**Oryza sativa Os02g0739600, Pyruvate dehydrogenase E1 component subunit alpha-1, mitochondrial**

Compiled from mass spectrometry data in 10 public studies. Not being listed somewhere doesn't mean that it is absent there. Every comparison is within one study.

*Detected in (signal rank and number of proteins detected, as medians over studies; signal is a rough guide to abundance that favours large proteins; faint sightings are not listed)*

* anther | #97 of 1700 (1 study)
* shoot (Oryza sativa with Rhizoctonia solani) | #260 of 4300 (1 study)
* shoot | #260 of 4300 (1 study)
* seedling | #260 of 4200 (1 study)
* cultured cells | #200 of 1900 (1 study)
* leaf | #470 of 6800 (6 studies, 240 to 2000)
* seed | #600 of 6000 (1 study)
* leaf (Oryza sativa with Magnaporthe oryzae) | #520 of 2300 (1 study)

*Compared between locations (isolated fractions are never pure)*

* seed vs leaf [Oryza sativa]: 1.8-fold lower (n=3)